**Macaca fascicularis ATP6V1C1 (V-type proton ATPase subunit C 1)**

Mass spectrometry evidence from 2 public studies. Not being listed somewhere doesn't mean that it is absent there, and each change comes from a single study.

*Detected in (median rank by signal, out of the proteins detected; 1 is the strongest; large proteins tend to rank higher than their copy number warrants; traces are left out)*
* cerebral cortex  no. 420 of 5300 (1 study)
* spinal cord  no. 870 of 5200 (1 study)

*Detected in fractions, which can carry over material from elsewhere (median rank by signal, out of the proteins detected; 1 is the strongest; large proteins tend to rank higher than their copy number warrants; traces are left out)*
* cerebral cortex, synaptosomes  no. 600 of 7900 (1 study)